queA (S-adenosylmethionine:tRNA ribosyltransferase-isomerase) in Bacillus subtilis [O32054]

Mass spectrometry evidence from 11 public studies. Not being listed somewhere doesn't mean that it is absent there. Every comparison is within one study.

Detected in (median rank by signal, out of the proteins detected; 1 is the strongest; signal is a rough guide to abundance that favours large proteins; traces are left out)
- spores and germinating cells | #160 of 1500 (1 study)
- cultured cells | #440 of 1700 (7 studies, 330 to 660)
- spores | #450 of 1500 (2 studies, 410 to 480)
- pellicle biofilm | #740 of 2500 (1 study)

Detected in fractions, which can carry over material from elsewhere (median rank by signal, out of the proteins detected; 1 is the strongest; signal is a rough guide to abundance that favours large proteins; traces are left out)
- cultured cells, soluble fraction | #420 of 1700 (1 study)

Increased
- Bacillus subtilis 168 cells grown in LB | ymcA deletion vs wild type, late exponential phase | 1.7× (n=4)
- Bacillus subtilis 168 cells grown in LB | ymcA deletion vs (p)ppGpp0 parent, late exponential phase | 1.7× (n=4)

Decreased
- Bacillus subtilis PY79 cells with stop codons in rsbRA and rsbS and deletion of other stressosome components | 3% ethanol (60 min) vs untreated, in rsbRA/rsbS stop-codon strain | 1.5× (n=3)